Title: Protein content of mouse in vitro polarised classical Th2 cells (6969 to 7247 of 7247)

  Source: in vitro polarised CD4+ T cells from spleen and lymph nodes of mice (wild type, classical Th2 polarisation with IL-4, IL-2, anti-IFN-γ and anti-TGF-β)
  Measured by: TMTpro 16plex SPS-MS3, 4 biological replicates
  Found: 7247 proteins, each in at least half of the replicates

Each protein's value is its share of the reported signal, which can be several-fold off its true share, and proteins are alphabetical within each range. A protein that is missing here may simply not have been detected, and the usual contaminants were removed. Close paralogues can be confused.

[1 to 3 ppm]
Gene	Protein name
Aamdc	Mth938 domain-containing protein
Adck5	Uncharacterized aarF domain-containing protein kinase 5
Adss1	Adenylosuccinate synthetase isozyme 1
Afap1	Actin filament-associated protein 1
Ahi1	Jouberin
Aldh5a1	Succinate-semialdehyde dehydrogenase, mitochondrial
Ankrd26	Ankyrin repeat domain-containing protein 26
Ar	Androgen receptor
Arl14ep	ARL14 effector protein
Atf6b	Cyclic AMP-dependent transcription factor ATF-6 beta
Atp8b2	Phospholipid-transporting ATPase ID
Atxn1l	Ataxin-1-like
B1ARW8	Uncharacterized protein C1orf122 homolog
Bfar	Bifunctional apoptosis regulator
Blzf1	Golgin-45
C9orf72	Guanine nucleotide exchange factor C9orf72 homolog
Ccdc107	Coiled-coil domain-containing protein 107
Ccpg1	Cell cycle progression protein 1
Cdc6	Cell division control protein 6 homolog
Cdk10	Cyclin-dependent kinase 10
Chpf2	Hexosyltransferase
Cisd3	CDGSH iron-sulfur domain-containing protein 3, mitochondrial
Clec16a	Protein CLEC16A
Clk2	Dual specificity protein kinase CLK2
Cmtm6	CKLF-like MARVEL transmembrane domain-containing protein 6
Cnep1r1	Nuclear envelope phosphatase-regulatory subunit 1
Dctn5	Dynactin subunit 5
Dlg2	Disks large homolog 2
Dnah10	Dynein, axonemal, heavy chain 10
Dtnbp1	Dysbindin
Dusp19	Dual specificity protein phosphatase 19
Dync2h1	Cytoplasmic dynein 2 heavy chain 1
Egr2	E3 SUMO-protein ligase EGR2
Egr3	Early growth response protein 3
Elf4	ETS-related transcription factor Elf-4
Entpd6	Ectonucleoside triphosphate diphosphohydrolase 6
Exo1	Exonuclease 1
F2r	Proteinase-activated receptor 1
Fam114a1	Protein Noxp20
Fbxo10	F-box only protein 10
Fbxw7	F-box/WD repeat-containing protein 7
Fzr1	Fizzy-related protein homolog
Gch1	GTP cyclohydrolase 1
Glt8d1	Glycosyltransferase 8 domain-containing protein 1
Gm45871	Predicted gene 45871
Gorab	RAB6-interacting golgin
Gpr180	Integral membrane protein GPR180
H1f10	H1 histone family, member X
Hdac5	Histone deacetylase 5
Hrob	Homologous recombination OB-fold protein
Hsf2	Heat shock factor protein 2
Ifrd1	Interferon-related developmental regulator 1
Ift88	Intraflagellar transport protein 88 homolog
Il13	Interleukin-13
Il17ra	Interleukin-17 receptor A
Il21	Interleukin-21
Il2rb	Interleukin-2 receptor subunit beta
Il4i1	L-amino-acid oxidase
Ipp	Actin-binding protein IPP
Isg15	Ubiquitin-like protein ISG15
Jrkl	Jerky protein homolog-like
Kbtbd8	Kelch repeat and BTB domain-containing protein 8
Kdm7a	Lysine-specific demethylase 7A
Kgd4	Alpha-ketoglutarate dehydrogenase component 4
Kiaa1328	Protein hinderin
Kif18a	Kinesin-like protein KIF18A
Kremen2	Kremen protein 2
Lrrc42	Leucine-rich repeat-containing protein 42
Ltbp3	Latent-transforming growth factor beta-binding protein 3
Maml3	Mastermind like transcriptional coactivator 3
Map2k5	Dual specificity mitogen-activated protein kinase kinase 5
Map3k2	Mitogen-activated protein kinase kinase kinase 2
Mapkap1	Target of rapamycin complex 2 subunit MAPKAP1
Marveld2	MARVEL domain-containing protein 2
Mettl4	N(6)-adenine-specific methyltransferase METTL4
Mgrn1	E3 ubiquitin-protein ligase MGRN1
Mis18a	Protein Mis18-alpha
Mrps12	Small ribosomal subunit protein uS12m
Mtmr7	Phosphatidylinositol-3-phosphate phosphatase MTMR7
Mtrf1	Peptide chain release factor 1, mitochondrial
Mtus2	Microtubule-associated tumor suppressor candidate 2 homolog
Mxi1	Max-interacting protein 1
Ncoa1	Nuclear receptor coactivator 1
Neil1	Endonuclease 8-like 1
Nhej1	Non-homologous end-joining factor 1
Notch3	Neurogenic locus notch homolog protein 3
Nphp4	Nephrocystin-4
Npr3	Atrial natriuretic peptide receptor 3
Nr1h2	Oxysterols receptor LXR-beta
Nr4a1	Nuclear receptor subfamily 4 group A member 1
Nrp2	Neuropilin-2
Ocrl	Inositol polyphosphate 5-phosphatase OCRL
Opa3	Optic atrophy 3 protein homolog
P2ry1	P2Y purinoceptor 1
Pcbp4	Poly(rC)-binding protein 4
Pcnx1/Pcnx3	Pecanex-like protein 1
Pde4b	Phosphodiesterase
Pdss2	All trans-polyprenyl-diphosphate synthase PDSS2
Pex10	Peroxisome biogenesis factor 10
Pex2	Peroxisome biogenesis factor 2
Phf20	PHD finger protein 20
Plekhf1	Pleckstrin homology domain-containing family F member 1
Plekhm1	Pleckstrin homology domain-containing family M member 1
Polm	DNA-directed DNA/RNA polymerase mu
Pphln1-ps1	Periphilin-1 C-terminal domain-containing protein
Ppm1h	Protein phosphatase 1H
Ppp1r16b	Protein phosphatase 1 regulatory inhibitor subunit 16B
Pradc1	Protease-associated domain-containing protein 1
Praf2	PRA1 family protein 2
Prkar2b	cAMP-dependent protein kinase type II-beta regulatory subunit
Ptcd1	Pentatricopeptide repeat-containing protein 1, mitochondrial
Ptdss2	Phosphatidylserine synthase 2
Pwwp2a	PWWP domain-containing protein 2A
Rara/Rarg/Rarb	Retinoic acid receptor alpha
Rasa4	Ras GTPase-activating protein 4
Rbm38/Rbm24	RNA-binding protein 38
Rbm44	RNA-binding protein 44
Rbm48	RNA-binding protein 48
Rffl	E3 ubiquitin-protein ligase rififylin
Rgn	Regucalcin
Rgs19	Regulator of G-protein signaling 19
Rhoq	Rho-related GTP-binding protein RhoQ
Rnf26	E3 ubiquitin-protein ligase RNF26
Rnft1	E3 ubiquitin-protein ligase RNFT1
Romo1	Reactive oxygen species modulator 1
Sbf2	Myotubularin-related protein 13
Sclt1	Sodium channel and clathrin linker 1
Sec22a	Vesicle-trafficking protein SEC22a
Selp	P-selectin
Sema4c	Semaphorin-4C
Senp5	Sentrin-specific protease 5
Sh3bp5l	SH3 domain-binding protein 5-like
Siah1b/Siah1a	E3 ubiquitin-protein ligase SIAH1B
Sla	Src-like-adapter
Slc37a2	Glucose-6-phosphate exchanger SLC37A2
Slc39a14	Metal cation symporter ZIP14
Slc39a4	Zinc transporter ZIP4
Slc6a9	Sodium- and chloride-dependent glycine transporter 1
Smad3	Mothers against decapentaplegic homolog 3
Smtn	Smoothelin
Snx29	Sorting nexin-29
Soat2	Sterol O-acyltransferase 2
Socs2	Suppressor of cytokine signaling 2
Sowahc	Ankyrin repeat domain-containing protein SOWAHC
Spint2	Kunitz-type protease inhibitor 2
Srrd	SRR1-like protein
Ston1	Stonin-1
Tasp1	Threonine aspartase 1
Tcp11l2	T-complex protein 11-like protein 2
Tespa1	Protein TESPA1
Tmem192	Transmembrane protein 192
Tnfrsf26	Tumor necrosis factor receptor superfamily member 26
Tnfsf11	Tumor necrosis factor ligand superfamily member 11
Tomm5	Mitochondrial import receptor subunit TOM5 homolog
Tpcn1	Two pore calcium channel protein 1
Tprg1l	Tumor protein p63-regulated gene 1-like protein
Trak1	Trafficking kinesin-binding protein 1
Trpm4	Transient receptor potential cation channel subfamily M member 4
Tsc22d3	TSC22 domain family protein 3
Ttc17	Tetratricopeptide repeat protein 17
Ube2a	Ubiquitin-conjugating enzyme E2 A
Ube2j2	Ubiquitin-conjugating enzyme E2 J2
Ubxn8	UBX domain-containing protein 8
Uchl1	Ubiquitin carboxyl-terminal hydrolase isozyme L1
Usp12	Ubiquitin carboxyl-terminal hydrolase 12
Vdr	Vitamin D3 receptor
Wdr41	WD repeat-containing protein 41
Wee1	Wee1-like protein kinase
Xrcc3	DNA repair protein XRCC3
Zbed4	Zinc finger BED domain-containing protein 4
Zbtb12	Zinc finger and BTB domain containing 12
Zdhhc18	Palmitoyltransferase ZDHHC18
Zfp1006	Zinc finger protein 1006
Zfp444	Zinc finger protein 444
Zfp719	Zinc finger protein 719
Zfp955a	Zinc finger protein 422, related sequence 1
Zfyve27	Protrudin
Zhx3	Zinc fingers and homeoboxes protein 3
Znf296	Zinc finger protein 296
Znf414	Zinc finger protein 414
Znf639	Zinc finger protein 639
Zrsr2-ps1	U2 small nuclear ribonucleoprotein auxiliary factor 35 kDa subunit-related protein 2-like
Zzz3	ZZ-type zinc finger-containing protein 3

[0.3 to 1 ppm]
Gene	Protein name
2610021A01Rik	RIKEN cDNA 2610021A01 gene
9430038I01Rik	Uncharacterized protein C10orf143 homolog
Acacb	Acetyl-CoA carboxylase 2
Anapc11	Anaphase-promoting complex subunit 11
Arhgef5	Rho guanine nucleotide exchange factor 5
Arl10	ADP-ribosylation factor-like protein 10
Arln	Sarcoplasmic/endoplasmic reticulum calcium ATPase regulator ARLN
Atf6	Cyclic AMP-dependent transcription factor ATF-6 alpha
Atp10d	Phospholipid-transporting ATPase VD
Azin2	Antizyme inhibitor 2
Caprin2	Caprin-2
Ccne2	G1/S-specific cyclin-E2
Cd72	B-cell differentiation antigen CD72
Cercam	Inactive glycosyltransferase 25 family member 3
Cfap97	Cilia- and flagella-associated protein 97
Cracr2a	EF-hand calcium-binding domain-containing protein 4B
Creb1	Cyclic AMP-responsive element-binding protein 1
Cspp1	Centrosome and spindle pole associated protein 1
Cuedc1	CUE domain-containing protein 1
Dedd	Death effector domain-containing protein
Dnajc14	DnaJ homolog subfamily C member 14
Dync2i1	Cytoplasmic dynein 2 intermediate chain 1
E2f2	Transcription factor E2F2
E9Q0B3	Uncharacterized membrane protein C3orf80 homolog
Ercc8	DNA excision repair protein ERCC-8
Ext1	Exostosin-1
Fam133b	Protein FAM133B
Fastk	Fas-activated serine/threonine kinase
Fbxo2	F-box only protein 2
Fbxw9	F-box/WD repeat-containing protein 9
Fosl1	Fos-related antigen 1
Foxj2	Forkhead box protein J2
Fv1	Friend virus susceptibility protein 1
Gpn2	GPN-loop GTPase 2
Hsh2d	Hematopoietic SH2 domain-containing protein
Ido1	Indoleamine 2,3-dioxygenase 1
Ift52	Intraflagellar transport protein 52 homolog
Inafm2	InaF motif containing 2
Klf16	Krueppel-like factor 16
Klhdc10	Kelch domain-containing protein 10
Lage3	EKC/KEOPS complex subunit Lage3
Mark4	MAP/microtubule affinity-regulating kinase 4
Mbtps1	Membrane-bound transcription factor site-1 protease
Mex3a	Mex3 RNA binding family member A
Mlf1	Myeloid leukemia factor 1
Mtf1	Metal regulatory transcription factor 1
Mtif3	Translation initiation factor IF-3, mitochondrial
Nmes1	Normal mucosa of esophagus-specific gene 1 protein
Nrgn	Neurogranin
Nthl1	Endonuclease III-like protein 1
Nudt14	Uridine diphosphate glucose pyrophosphatase NUDT14
Pdzk1ip1	PDZK1-interacting protein 1
Phf19	PHD finger protein 19
Pogk	Pogo transposable element with KRAB domain
Ppp1r14b	Protein phosphatase 1 regulatory subunit 14B
Pprc1	Peroxisome proliferator-activated receptor gamma coactivator-related protein 1
Q9D9H8	Mitochondrial protein C2orf69 homolog
Rab11fip5	Rab11 family-interacting protein 5
Ripor2	Rho family-interacting cell polarization regulator 2
Rnf141	RING finger protein 141
Rnf220	E3 ubiquitin-protein ligase Rnf220
Sfmbt2	Scm-like with four MBT domains protein 2
Slc19a2	Thiamine transporter 1
Spryd3	SPRY domain containing 3
Tchp	Trichoplein keratin filament-binding protein
Tent4a	Terminal nucleotidyltransferase 4A
Tmem161a	Transmembrane protein 161A
Tmem39b	Transmembrane protein 39B
Tnfaip8l2	Tumor necrosis factor alpha-induced protein 8-like protein 2
Tp53	Cellular tumor antigen p53
Trak2	Trafficking protein, kinesin binding 2
Tspan13	Tetraspanin-13
Zc3h12a	Endoribonuclease ZC3H12A
Zfp1001	Zinc finger protein 1001
Zfp180	Zinc finger protein 180
Zfp26	Zinc finger protein 26
Zfp27	Zinc finger protein 27
Zfp51	Zinc finger protein 51
Zfp626	Zinc finger protein 626
Zfp799	Zinc finger protein 799

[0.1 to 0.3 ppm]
Gene	Protein
Adam8	Disintegrin and metalloproteinase domain-containing protein 8
Anapc13	Anaphase-promoting complex subunit 13
Cgrrf1	Cell growth regulator with RING finger domain protein 1
Gm32687	Predicted gene, 32687
Gtf2ird2	General transcription factor II-I repeat domain-containing protein 2
Klhl3	Kelch-like protein 3
Mphosph9	M-phase phosphoprotein 9
Ptpn13	Tyrosine-protein phosphatase non-receptor type 13
Ranbp6	Ran-binding protein 6
Slc25a25	Mitochondrial adenyl nucleotide antiporter SLC25A25
Spata31f1e	Spermatogenesis associated 31 subfamily F member 1E
Stk35	Serine/threonine-protein kinase 35
Tmem221	Transmembrane protein 221
Zfp747l1	Zinc finger protein 747 like 1
Zfp975	Predicted gene, EG434179

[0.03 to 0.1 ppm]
Gene name	Name
Zfp873	Zinc finger protein 873